# MAP3K3 – Mitogen-activated protein kinase kinase kinase 3 in Homo sapiens [Q99759]

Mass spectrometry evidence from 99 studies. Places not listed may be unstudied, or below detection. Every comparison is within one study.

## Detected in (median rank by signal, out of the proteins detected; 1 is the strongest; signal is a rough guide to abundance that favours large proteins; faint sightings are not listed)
* articular chondrocytes	rank 890 of 7200 (1 study)
* meninges	rank 810 of 3100 (1 study)
* vertebra bone marrow	rank 1400 of 5400 (1 study)
* temporal lobe	rank 1100 of 3800 (1 study)
* skin tumor	rank 1500 of 6500 (1 study)
* skull bone marrow	rank 1300 of 4300 (1 study)
* pelvis bone marrow	rank 1600 of 5500 (1 study)
* lung tumor	rank 1900 of 6800 (2 studies, 1400 to 2400)
* placenta	rank 1200 of 2500 (1 study)
* lymphoma cell lines	rank 2400 of 9100 (1 study)
* coronary artery endothelial cells	rank 1700 of 4800 (2 studies, 1200 to 2300)
* pelvis	rank 1900 of 5400 (1 study)
* MAST109 cells	rank 2600 of 8700 (1 study)
* brain	rank 1800 of 4300 (2 studies, 1400 to 2200)
* occipital cortex	rank 1700 of 3800 (1 study)
* vertebra	rank 2100 of 5700 (1 study)
* intermediate monocytes	rank 1800 of 4100 (1 study)
* KCNR cells	rank 2700 of 8700 (1 study)
* melanoma	rank 2300 of 6100 (2 studies)
* skull	rank 2100 of 5100 (1 study)
* Mast97 cells	rank 2900 of 8700 (1 study)
* adrenal gland	rank 1900 of 3600 (1 study)
* cultured adipocytes	rank 2500 of 6000 (1 study)
* blood neutrophils	rank 2100 of 4100 (3 studies, 1800 to 2700)
* blastocyst	rank 2700 of 5800 (1 study)
* HEK293 cells	rank 3200 of 7800 (6 studies, 1400 to 5400)
* lung endothelial cells	rank 3700 of 8500 (1 study)
* fibroblasts	rank 3700 of 7300 (1 study)
* liver endothelial cells	rank 4000 of 8400 (1 study)
* endothelial colony forming cells	rank 4000 of 8300 (1 study)
* kidney endothelial cells	rank 4100 of 8500 (1 study)
* fibroblasts (Homo sapiens with Murine respirovirus)	rank 3800 of 7300 (1 study)
* neutrophils	rank 3200 of 5000 (1 study)
* peripheral blood mononuclear cells	rank 3600 of 6300 (1 study)
* cardiac endothelial cells	rank 4200 of 8400 (1 study)
* blood outgrowth endothelial cells	rank 4200 of 8300 (1 study)
* germinal vesicle oocytes	rank 3600 of 6000 (1 study)
* 2-cell embryo	rank 3600 of 6100 (1 study)
* pancreatic stroma	rank 3400 of 5300 (1 study)
* brain endothelial cells	rank 4300 of 8500 (1 study)
* T-ALL cells	rank 4100 of 7500 (1 study)
* aortic endothelial cells	rank 4500 of 8600 (1 study)
* induced neurons	rank 4600 of 8700 (2 studies, 3900 to 5200)
* NALM-6 cells	rank 4400 of 8100 (1 study)
* HFFF-TERT fibroblasts (Homo sapiens with human cytomegalovirus)	rank 4200 of 7300 (1 study)
* CD34+ hematopoietic stem/progenitor cells	rank 4200 of 7000 (1 study)
* U-937 cells	rank 3800 of 5800 (1 study)
* THP-1 macrophages	rank 4200 of 7100 (1 study)
* memory T cells	rank 3800 of 5500 (1 study)
* HUVEC	rank 4800 of 8900 (2 studies, 4100 to 5600)
* MDA-MB-231 cells	rank 4100 of 6400 (3 studies, 1700 to 6500)
* Kasumi-1 cells	rank 4000 of 5900 (1 study)
* THP-1 macrophages (Homo sapiens with Vaccinia virus)	rank 4400 of 7200 (1 study)
* HEK293T cells	rank 4700 of 7800 (2 studies, 3800 to 5500)
* dermal microvascular endothelial cells	rank 4300 of 6500 (1 study)
* Ramos cells	rank 4400 of 6800 (1 study)
* HepG2 cells	rank 4400 of 6700 (3 studies, 1000 to 6400)
* iPSC-derived macrophages	rank 4400 of 6400 (2 studies, 2500 to 6300)
* induced pluripotent stem cells	rank 5100 of 8800 (2 studies, 3700 to 6500)
* KBM-7 cells	rank 4700 of 7500 (1 study)
* iPSC-derived neurons	rank 4400 of 6600 (1 study)
* MEL202 R625G-DEG cells	rank 4900 of 7900 (1 study)
* lung	rank 4500 of 6600 (2 studies, 1600 to 7400)
* HAP1 cells	rank 5000 of 7900 (2 studies, 4600 to 5400)
* mobilized peripheral blood CD34+ cells	rank 5200 of 8300 (1 study)
* prostate cancer cells	rank 5600 of 9600 (1 study)
* MD55A3 cells	rank 5000 of 7700 (1 study)
* leukemic stem/progenitor cells	rank 5200 of 7800 (1 study)
* SH-SY5Y cells	rank 5700 of 9400 (5 studies, 2400 to 6200)
* K562 cells	rank 5400 of 8100 (1 study)
* lentoid bodies	rank 5700 of 8700 (1 study)
* A549 cells (Homo sapiens with Influenza A virus)	rank 5700 of 8600 (1 study)
* Huh7 cells	rank 6600 of 11000 (1 study)
* T-REx-293 cells	rank 6100 of 8900 (1 study)
* D283 Med cells	rank 6500 of 9600 (1 study)
* embryoid bodies	rank 6600 of 9500 (1 study)

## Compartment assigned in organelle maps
* cytosol	SGBS preadipocytes

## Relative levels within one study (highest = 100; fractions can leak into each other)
* pleura cancer cell lines 100, kidney cancer cell lines 80, haematopoietic and lymphoid cancer cell lines 69, breast cancer cell lines 67, down to esophagus cancer cell lines 40
* MCF7 cells 100, LCC2 cells 54, HCC1954 cells 53, HCC70 cells 53, down to BT-549 cells 39
* MDA-MB-157 cells 100, MCF7 cells 74, HCC1143 cells 54, T47D cells 48, down to HCC38 cells 38
* SUM185PE cells 100, MDA-MB-231 cells 92, HCC2157 cells 66, BT-549 cells 57, down to MDA-MB-453 cells 38
* COG-LL-394h cells 100, ALL-SIL cells 98, MOLT-13 cells 93, TALL-104 cells 90, down to MN-60 cells 41

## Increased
* cultured human cells (FamC set) | Torin vs DMSO | 1.4-fold (n=4)
* microdissected parenchymal regions of pancreas from pancreatic ductal adenocarcinoma patients | neoplastic parenchyma vs histologically healthy acinar parenchyma | 2.1-fold (n=9)
* human HEK293T cells | MLN4924 vs DMSO in cysteine-free medium | 1.5-fold (n=4)
* human HT-1080 fibrosarcoma cells | elesclomol with CuCl2 vs vehicle (DMSO) | 1.3-fold (n=3)
* H9 human embryonic stem cells differentiating into induced neurons by NGN2 induction | day 2 vs day 0 of neuronal differentiation | 1.5-fold (n=2)
* H9 human embryonic stem cells differentiating into induced neurons by NGN2 induction | day 4 vs day 0 of neuronal differentiation | 1.5-fold (n=2)
* H9 human embryonic stem cells differentiating into induced neurons by NGN2 induction | day 6 vs day 0 of neuronal differentiation | 1.3-fold (n=2)
* H9 human embryonic stem cells differentiating into induced neurons by NGN2 induction | day 12 vs day 0 of neuronal differentiation | 1.5-fold (n=2)
* human iPSC-derived cells carrying doxycycline-inducible NGN2, cultured feeder-free | day 7 of neuronal induction vs undifferentiated iPSCs | 1.6-fold (n=3)
* human iPSC-derived cells carrying doxycycline-inducible NGN2, cultured feeder-free | day 14 of neuronal induction vs undifferentiated iPSCs | 1.8-fold (n=3)
* human NB1 neuroblastoma cells | ALKAL2 with lorlatinib vs ALKAL2 alone, 24 h | 1.3-fold (n=2)
* in vitro differentiated human SGBS adipocytes | 10 µM TBBPS vs DMSO (4 days) | 2.1-fold (n=4)
* in vitro differentiated human SGBS adipocytes | 10 µM TCBPA vs DMSO (4 days) | 2.4-fold (n=4)

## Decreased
* primary B cells isolated from human peripheral blood and cultured | EBV infection (2 days) vs uninfected | 1.5-fold (n=3)
* primary B cells isolated from human peripheral blood and cultured | EBV infection (4 days) vs uninfected | 1.7-fold (n=3)
* primary B cells isolated from human peripheral blood and cultured | EBV infection (7 days) vs uninfected | 1.9-fold (n=3)
* primary B cells isolated from human peripheral blood and cultured | EBV infection (14 days) vs uninfected | 1.8-fold (n=3)
* primary B cells isolated from human peripheral blood and cultured | EBV infection (28 days) vs uninfected | 1.8-fold (n=3)
* cultured human cells | STM METTL3 inhibitor vs DMSO | 1.4-fold (n=4)
* human HCCLM3 hepatocellular carcinoma cells | TGFB1 (10 ng/mL, 48 h) vs untreated | 2-fold (n=3)
* human HEK293T cells | miR-34a vs negative control siRNA | 1.4-fold (n=5)
* human HEK293T cells | abasic-modified miR-34a vs negative control siRNA | 1.4-fold (n=5)
* proliferative early-passage human IMR90 lung fibroblasts | Inflachromene (5 days) vs untreated | 1.6-fold (n=3)
* human induced pluripotent stem cells 201B7 vs human dermal fibroblasts HDF1388 in culture | iPSC 201B7 vs parental dermal fibroblasts | 2.3-fold (n=3)
* human SH-SY5Y neuroblastoma cells | differentiation for 10 days vs undifferentiated, wild type | 2.1-fold (n=3)
* tissue-engineered human veins | reconditioning with whole blood vs decellularized | 2.2-fold (n=15)

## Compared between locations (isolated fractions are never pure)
* Homo sapiens CD4+ T cells | nucleus vs cytosol, resting cells | 4.7-fold lower (n=3)
* Homo sapiens CD4+ T cells | membrane/organelle fraction vs cytosol, resting cells | 3.7-fold lower (n=3)

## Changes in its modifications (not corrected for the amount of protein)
* S147 phosphorylation (Q99759): human HaCaT cells | 10% serum (10 min) vs untreated | 2.1-fold higher (n=4)
* S147 phosphorylation (Q99759): human HepG2 cells | 10% serum (10 min) vs untreated | 21-fold lower (n=4)
* S166 phosphorylation (Q99759): human cardiac myocytes (HCM) in culture | 10% serum (10 min) vs untreated | 1.7-fold higher (n=4)
* S166 phosphorylation (Q99759): human coronary artery endothelial cells in culture | VEGFA (5 min) vs untreated | 2.9-fold higher (n=4)
* S166 phosphorylation (Q99759): human coronary artery endothelial cells in culture | VEGFA (15 min) vs untreated | 3.1-fold higher (n=4)
* S166 phosphorylation (Q99759): human DLD-1 cells | 10% serum (10 min) vs untreated | 3.1-fold higher (n=4)
* S166 phosphorylation (Q99759): human HaCaT cells | 10% serum (10 min) vs untreated | 14-fold higher (n=4)
* S166 phosphorylation (Q99759): human HepG2 cells | 10% serum (10 min) vs untreated | 2.3-fold higher (n=4)
* S166 phosphorylation (Q99759): human foreskin fibroblast HFF-1 cells | monkeypox virus infection (12 h) vs mock | 2.3-fold higher (n=5)
* S166 phosphorylation (Q99759): human foreskin fibroblast HFF-1 cells | monkeypox virus infection (24 h) vs mock | quantified only in MPXV 24 h (n=5)
* S166 phosphorylation (Q99759): human ML-1 cells | 10% serum (10 min) vs untreated | 2.2-fold higher (n=4)
* S166 phosphorylation (Q99759): human RPE-1 retinal pigment epithelial cells | DYRK1A(WT)-SFB overexpression vs parental | 1.9-fold lower (n=4)
* S166 phosphorylation (Q99759): human RPE-1 retinal pigment epithelial cells | kinase-dead DYRK1A(K188R)-SFB vs wild-type DYRK1A-SFB overexpression | 2.4-fold higher (n=4)
* S166 phosphorylation (Q99759): human skin-derived mast cells cultured from skin | SCF (8 min) vs untreated | 5.2-fold higher (n=3)
* S166 phosphorylation (Q99759): human skin-derived mast cells cultured from skin | SCF (30 min) vs untreated | 4.4-fold higher (n=3)
* S166 phosphorylation (Q99759): human skin-derived mast cells cultured from foreskin tissue | SCF (8 min) vs untreated | 5.2-fold higher (n=3)
* S166 phosphorylation (Q99759): human skin-derived mast cells cultured from foreskin tissue | SCF (30 min) vs untreated | 4.4-fold higher (n=3)
* S175 phosphorylation (Q99759): human ML-1 cells | 10% serum (10 min) vs untreated | 63-fold higher (n=4)
* S175 phosphorylation (Q99759): human SU-DHL-4 cells | additional 10% serum (10 min) vs untreated | 190-fold higher (n=4)
* S176 phosphorylation (Q99759): human cardiac myocytes (HCM) in culture | 10% serum (10 min) vs untreated | 2.1-fold lower (n=4)
* S176 phosphorylation (Q99759): human ML-1 cells | 10% serum (10 min) vs untreated | 32-fold lower (n=4)
* S176 phosphorylation (Q99759): human RPE-1 retinal pigment epithelial cells | kinase-dead DYRK1A(K188R)-SFB vs wild-type DYRK1A-SFB overexpression | 1.7-fold higher (n=4)
* S237 phosphorylation (Q99759): human RPE1 epithelial cells | DYRK1B-SFB overexpression (doxycycline, 36 h) vs DYRK1B control line | 1.7-fold higher (n=2)
* S250 phosphorylation (Q99759): human PANC-1 pancreatic carcinoma cells | vvDD-IL2 vaccinia virus infection vs mock | 1.4-fold lower (n=4)
* S337 phosphorylation (Q99759): human BL-2 Burkitt lymphoma cells | 30 min anti-IgM stimulation vs unstimulated, both with DMSO solvent | 2.5-fold higher (n=2)
* S337 phosphorylation (Q99759): human cardiac myocytes (HCM) in culture | 10% serum (10 min) vs untreated | 3.4-fold higher (n=4)
* S337 phosphorylation (Q99759): human DLD-1 cells | 10% serum (10 min) vs untreated | 8.4-fold higher (n=4)
* S337 phosphorylation (Q99759): human HaCaT cells | 10% serum (10 min) vs untreated | 11-fold higher (n=4)
* S337 phosphorylation (Q99759): human foreskin fibroblast HFF-1 cells | monkeypox virus infection (12 h) vs mock | 2.8-fold higher (n=5)
* S337 phosphorylation (Q99759): human foreskin fibroblast HFF-1 cells | monkeypox virus infection (24 h) vs mock | 5-fold higher (n=5)
* S337 phosphorylation (Q99759): human JMSU1 bladder cancer cells | erdafitinib-resistant vs parental | 6.7-fold higher (n=3)
* S337 phosphorylation (Q99759): human MIA PaCa-2 cells | 10% serum (10 min) vs untreated | 2.8-fold higher (n=4)
* S337 phosphorylation (Q99759): human ML-1 cells | 10% serum (10 min) vs untreated | 3.6-fold higher (n=4)
* S337 phosphorylation (Q99759): human WM239a melanoma cells stably expressing BRAF V600E | trametinib (1 µM, 2 h) vs DMSO | 18-fold lower (n=4)
* S340 phosphorylation (Q99759): human cardiac myocytes (HCM) in culture | 10% serum (10 min) vs untreated | 5.2-fold lower (n=4)
* S340 phosphorylation (Q99759): human coronary artery endothelial cells in culture | VEGFA (5 min) vs untreated | 2.8-fold lower (n=4)
* S340 phosphorylation (Q99759): human coronary artery endothelial cells in culture | VEGFA (15 min) vs untreated | 5.2-fold lower (n=4)
* S340 phosphorylation (Q99759): human DLD-1 cells | 10% serum (10 min) vs untreated | 7.1-fold lower (n=4)
* S340 phosphorylation (Q99759): human HaCaT cells | 10% serum (10 min) vs untreated | 2.2-fold lower (n=4)
* S340 phosphorylation (Q99759): human foreskin fibroblast HFF-1 cells | monkeypox virus infection (12 h) vs mock | 2.1-fold higher (n=5)
* S340 phosphorylation (Q99759): human foreskin fibroblast HFF-1 cells | monkeypox virus infection (24 h) vs mock | 2-fold higher (n=5)
* S340 phosphorylation (Q99759): human JMSU1 bladder cancer cells | erdafitinib-resistant vs parental | 6.8-fold higher (n=3)
* S340 phosphorylation (Q99759): human ML-1 cells | 10% serum (10 min) vs untreated | 8.6-fold lower (n=4)
* S340 phosphorylation (Q99759): human PANC-1 pancreatic carcinoma cells | vvDD-IL2 vaccinia virus infection vs mock | 1.5-fold lower (n=4)
* S340 phosphorylation (Q99759): human RPE1 epithelial cells | DYRK1B-SFB overexpression (doxycycline, 36 h) vs DYRK1B control line | 1.9-fold lower (n=2)
* S340 phosphorylation (Q99759): human RPE-1 retinal pigment epithelial cells | DYRK1A(WT)-SFB overexpression vs parental | 1.3-fold lower (n=4)
* S355 phosphorylation (Q99759): human BL-2 Burkitt lymphoma cells | 30 min anti-IgM stimulation vs unstimulated, both with DMSO solvent | 1.9-fold higher (n=2)
* S355 phosphorylation (Q99759): human cardiac myocytes (HCM) in culture | 10% serum (10 min) vs untreated | 1.8-fold lower (n=4)
* S355 phosphorylation (Q99759): human NCI-H358 lung cancer cells | MRTX1257 (72 h) vs DMSO | 2.1-fold higher (n=4)
* S355 phosphorylation (Q99759): human MIA PaCa-2 pancreatic cancer cells | MRTX1257 (24 h) vs DMSO | 1.4-fold higher (n=4)
* S355 phosphorylation (Q99759): human OVCAR-8 ovarian cancer cells | brigatinib (2.5 µM, 24 h) vs untreated | 1.5-fold lower (n=3)
* S355 phosphorylation (Q99759): human SW837 colorectal cancer cells | MRTX1257 (24 h) vs DMSO | 1.3-fold higher (n=4)
* T317 phosphorylation (Q99759): human cardiac myocytes (HCM) in culture | 10% serum (10 min) vs untreated | 17-fold higher (n=4)
* T317 phosphorylation (Q99759): human ML-1 cells | 10% serum (10 min) vs untreated | 280-fold higher (n=4)
* T562 phosphorylation (Q99759): human HaCaT cells | 10% serum (10 min) vs untreated | 5.7-fold lower (n=4)